## Probable ATP-binding component of ABC dipeptide transporter (PA4506) in Pseudomonas aeruginosa [Q9HVR5]

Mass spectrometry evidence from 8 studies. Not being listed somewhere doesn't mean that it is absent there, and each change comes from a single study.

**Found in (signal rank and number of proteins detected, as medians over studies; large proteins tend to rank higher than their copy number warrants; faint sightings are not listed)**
- cultured cells [rank 1100 of 3300 (6 studies, 620 to 1800)]
- cultured cells (Pseudomonas aeruginosa with Pseudomonas phage WCHPA-P1) [rank 1400 of 3400 (1 study)]

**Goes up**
- oxaborole-resistant mutant 5 vs wild type, in Pseudomonas aeruginosa cultured in LB medium to early stationary phase: 1.6x (n=4)
- oxaborole-resistant mutant 7 vs wild type, in Pseudomonas aeruginosa cultured in LB medium to early stationary phase: 1.6x (n=4)

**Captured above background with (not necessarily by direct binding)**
- heme probe IW39 vs DMSO, cells grown in minimal medium, in probe-labelled, biotin-enriched proteins from Pseudomonas aeruginosa PAO1 cells: 2x (n=4)